# 60S ribosomal protein L15, putative (PBANKA_0717800) in Plasmodium berghei

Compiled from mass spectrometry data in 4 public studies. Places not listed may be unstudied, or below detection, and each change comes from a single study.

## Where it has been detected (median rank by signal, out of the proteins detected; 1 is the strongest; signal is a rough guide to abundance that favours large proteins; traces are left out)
• zygotes: no. 270 of 1200 (1 study)
• schizonts: no. 530 of 1800 (1 study)
• salivary gland (Anopheles gambiae with Plasmodium berghei): no. 1500 of 3000 (1 study)

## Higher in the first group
• salivary glands of adult female Anopheles gambiae mosquitoes; Plasmodium berghei infection vs uninfected: quantified only in P. berghei infected (n=3)

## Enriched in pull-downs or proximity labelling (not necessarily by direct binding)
• anti-RFP pull-downs from Plasmodium berghei ANKA schizonts; mCherry-PP1c pull-down vs wild-type control pull-down: 6x (n=5)